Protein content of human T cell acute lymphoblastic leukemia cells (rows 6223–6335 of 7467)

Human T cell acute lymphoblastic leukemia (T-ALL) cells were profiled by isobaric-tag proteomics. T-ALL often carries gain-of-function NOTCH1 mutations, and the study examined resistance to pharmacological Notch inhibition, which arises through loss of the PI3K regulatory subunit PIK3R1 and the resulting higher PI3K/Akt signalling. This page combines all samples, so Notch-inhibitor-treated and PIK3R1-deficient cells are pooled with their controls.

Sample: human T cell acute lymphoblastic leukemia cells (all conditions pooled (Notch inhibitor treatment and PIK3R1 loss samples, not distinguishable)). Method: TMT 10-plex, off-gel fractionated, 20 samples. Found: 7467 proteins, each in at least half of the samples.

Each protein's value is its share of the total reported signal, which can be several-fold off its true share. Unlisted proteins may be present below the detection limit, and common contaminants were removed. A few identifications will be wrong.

| Gene | Description | Abundance (ppm) | Seen in |
| --- | --- | --- | --- |
| ATP9B | Probable phospholipid-transporting ATPase IIB | 1.6 | 20/20 |
| CTTNBP2NL | CTTNBP2 N-terminal-like protein | 1.6 | 20/20 |
| SLF1 | SMC5-SMC6 complex localization factor protein 1 | 1.6 | 20/20 |
| ZFAND6 | AN1-type zinc finger protein 6 | 1.6 | 20/20 |
| IFRD1 | Interferon-related developmental regulator 1 | 1.6 | 20/20 |
| MAN2C1 | Alpha-mannosidase 2C1 | 1.6 | 20/20 |
| HILPDA | Hypoxia-inducible lipid droplet-associated protein | 1.6 | 20/20 |
| SIX6 | Homeobox protein SIX6 | 1.6 | 20/20 |
| FHL1 | Four and a half LIM domains protein 1 | 1.6 | 20/20 |
| FLCN | Folliculin | 1.6 | 20/20 |
| CYSTM1 | Cysteine-rich and transmembrane domain-containing protein 1 | 1.6 | 10/20 |
| INPP5K | Inositol polyphosphate 5-phosphatase K | 1.6 | 20/20 |
| MSANTD4 | Myb/SANT-like DNA-binding domain-containing protein 4 | 1.6 | 20/20 |
| ATXN7L3 | Ataxin-7-like protein 3 | 1.6 | 20/20 |
| ADCK1 | AarF domain-containing protein kinase 1 | 1.6 | 20/20 |
| NMT2 | Glycylpeptide N-tetradecanoyltransferase 2 | 1.6 | 20/20 |
| USP3 | Ubiquitin carboxyl-terminal hydrolase 3 | 1.6 | 20/20 |
| KLHL9 | Kelch-like protein 9 | 1.6 | 20/20 |
| RAB4B | Ras-related protein Rab-4B | 1.6 | 20/20 |
| CD247 | T-cell surface glycoprotein CD3 zeta chain | 1.6 | 20/20 |
| LDAF1 | Lipid droplet assembly factor 1 | 1.6 | 10/20 |
| TECPR1 | Tectonin beta-propeller repeat-containing protein 1 | 1.6 | 20/20 |
| UBXN2A | UBX domain-containing protein 2A | 1.6 | 10/20 |
| VAMP5 | Vesicle-associated membrane protein 5 | 1.6 | 20/20 |
| UBTD2 | Ubiquitin domain-containing protein 2 | 1.6 | 20/20 |
| CHN1 | N-chimaerin | 1.6 | 20/20 |
| RAB4A | Ras-related protein Rab-4A | 1.6 | 20/20 |
| ZNF664 | Zinc finger protein 664 | 1.6 | 20/20 |
| TMEM14C | Transmembrane protein 14C | 1.6 | 20/20 |
| METTL7A | Methyltransferase-like protein 7A | 1.5 | 20/20 |
| PARP4 | Protein mono-ADP-ribosyltransferase PARP4 | 1.5 | 20/20 |
| ASAP3 | Arf-GAP with SH3 domain, ANK repeat and PH domain-containing protein 3 | 1.5 | 10/20 |
| GGT7 | Glutathione hydrolase 7 | 1.5 | 20/20 |
| FER | Tyrosine-protein kinase Fer | 1.5 | 20/20 |
| SUV39H2 | Histone-lysine N-methyltransferase SUV39H2 | 1.5 | 20/20 |
| KIF16B | Kinesin-like protein KIF16B | 1.5 | 20/20 |
| CBLB | E3 ubiquitin-protein ligase CBL | 1.5 | 20/20 |
| FLT1 | Vascular endothelial growth factor receptor 1 | 1.5 | 20/20 |
| TUBB8B | Tubulin beta 8B | 1.5 | 20/20 |
| FMNL3 | Formin-like protein 3 | 1.5 | 20/20 |
| L1RE1 | LINE-1 retrotransposable element ORF1 protein | 1.5 | 20/20 |
| LIAT1 | Protein LIAT1 | 1.5 | 20/20 |
| BEND5 | BEN domain-containing protein 5 | 1.5 | 20/20 |
| ZNF511 | Zinc finger protein 511 | 1.5 | 20/20 |
| B3GLCT | Beta-1,3-glucosyltransferase | 1.5 | 20/20 |
| ELAVL4 | ELAV-like protein | 1.5 | 20/20 |
| MAPRE3 | Microtubule-associated protein RP/EB family member 3 | 1.5 | 20/20 |
| SERAC1 | Protein SERAC1 | 1.5 | 20/20 |
| MBLAC2 | Acyl-coenzyme A thioesterase MBLAC2 | 1.5 | 20/20 |
| OTUD7B | OTU domain-containing protein 7B | 1.5 | 20/20 |
| TNIP1 | TNFAIP3-interacting protein 1 | 1.5 | 20/20 |
| DNAJA4 | DnaJ homolog subfamily A member 4 | 1.5 | 20/20 |
| MELTF | Melanotransferrin | 1.5 | 20/20 |
| ZNF76 | Zinc finger protein 76 | 1.5 | 20/20 |
| ZNF551 | Zinc finger protein 551 | 1.5 | 20/20 |
| ZNF584 | Zinc finger protein 584 | 1.5 | 20/20 |
| PHF11 | PHD finger protein 11 | 1.5 | 10/20 |
| MRPL32 | Large ribosomal subunit protein bL32m | 1.5 | 20/20 |
| SFT2D2 | Vesicle transport protein | 1.5 | 20/20 |
| SLC16A7 | Monocarboxylate transporter 2 | 1.5 | 20/20 |
| PTPRCAP | Protein tyrosine phosphatase receptor type C-associated protein | 1.5 | 20/20 |
| SETD5 | Histone-lysine N-methyltransferase SETD5 | 1.5 | 20/20 |
| NAA30 | N-alpha-acetyltransferase 30 | 1.4 | 10/20 |
| MAST3 | Microtubule-associated serine/threonine-protein kinase 3 | 1.4 | 20/20 |
| MMACHC | Cyanocobalamin reductase / alkylcobalamin dealkylase | 1.4 | 20/20 |
| SERINC3 | Serine incorporator 3 | 1.4 | 10/20 |
| RPGR | X-linked retinitis pigmentosa GTPase regulator | 1.4 | 20/20 |
| PPDPF | Pancreatic progenitor cell differentiation and proliferation factor | 1.4 | 20/20 |
| TMSB10 | Thymosin beta-10 | 1.4 | 19/20 |
| PXMP2 | Peroxisomal membrane protein 2 | 1.4 | 20/20 |
| MFHAS1 | Malignant fibrous histiocytoma-amplified sequence 1 | 1.4 | 20/20 |
| MACC1 | Metastasis-associated in colon cancer protein 1 | 1.4 | 20/20 |
| PDSS2 | All trans-polyprenyl-diphosphate synthase PDSS2 | 1.4 | 20/20 |
| IFT70A | Intraflagellar transport protein 70A | 1.4 | 20/20 |
| E2F2 | Transcription factor E2F2 | 1.4 | 20/20 |
| ANKRD44 | Serine/threonine-protein phosphatase 6 regulatory ankyrin repeat subunit B | 1.4 | 20/20 |
| GLRX2 | Glutaredoxin-2, mitochondrial | 1.4 | 10/20 |
| DHDDS | Dehydrodolichyl diphosphate synthase complex subunit DHDDS | 1.4 | 20/20 |
| TSHZ1 | Teashirt homolog 1 | 1.4 | 20/20 |
| C1orf198 | Uncharacterized protein C1orf198 | 1.4 | 20/20 |
| KLHL25 | Kelch-like protein 25 | 1.4 | 20/20 |
| CRTC1 | CREB-regulated transcription coactivator 1 | 1.4 | 20/20 |
| RALGAPA2 | Ral GTPase-activating protein subunit alpha-2 | 1.4 | 20/20 |
| CAPN5 | Calpain-5 | 1.4 | 20/20 |
| ZHX3 | Zinc fingers and homeoboxes protein 3 | 1.4 | 20/20 |
| JRKL | Jerky protein homolog-like | 1.4 | 20/20 |
| SLC20A1 | Sodium-dependent phosphate transporter 1 | 1.4 | 20/20 |
| NDRG2 | Protein NDRG2 | 1.4 | 20/20 |
| SLC7A6OS | Probable RNA polymerase II nuclear localization protein SLC7A6OS | 1.4 | 20/20 |
| E2F6 | Transcription factor E2F6 | 1.4 | 20/20 |
| HELZ2 | 3'-5' exoribonuclease HELZ2 | 1.4 | 20/20 |
| SNX19 | Sorting nexin-19 | 1.4 | 20/20 |
| ZNF280B | Suppressor of hairy wing homolog 2 (Drosophila), isoform CRA_b | 1.4 | 10/20 |
| CFAP97 | Cilia- and flagella-associated protein 97 | 1.4 | 20/20 |
| TAX1BP3 | Tax1-binding protein 3 | 1.4 | 20/20 |
| DENND11 | DENN domain-containing protein 11 | 1.4 | 20/20 |
| SCAP | Sterol regulatory element-binding protein cleavage-activating protein | 1.4 | 20/20 |
| SIL1 | Nucleotide exchange factor SIL1 | 1.4 | 20/20 |
| UROS | Hydroxymethylbilane hydrolyase [cyclizing] | 1.4 | 20/20 |
| NAGLU | Alpha-N-acetylglucosaminidase | 1.4 | 20/20 |
| MKRN3 | E3 ubiquitin-protein ligase makorin-3 | 1.4 | 20/20 |
| NEU3 | Sialidase-3 | 1.4 | 20/20 |
| COMTD1 | Catechol O-methyltransferase domain-containing protein 1 | 1.4 | 20/20 |
| FOXO4 | Forkhead box protein O4 | 1.4 | 20/20 |
| PODXL | Podocalyxin | 1.4 | 20/20 |
| PHF19 | PHD finger protein 19 | 1.4 | 20/20 |
| TSPAN2 | Tetraspanin | 1.3 | 20/20 |
| NHEJ1 | Non-homologous end-joining factor 1 | 1.3 | 20/20 |
| SMOX | Spermine oxidase | 1.3 | 20/20 |
| WDFY3 | WD repeat and FYVE domain-containing protein 3 | 1.3 | 20/20 |
| ZNF761 | Zinc finger protein 761 | 1.3 | 20/20 |
| LARP1B | La-related protein 1B | 1.3 | 20/20 |
| NECTIN2 | Nectin-2 | 1.3 | 20/20 |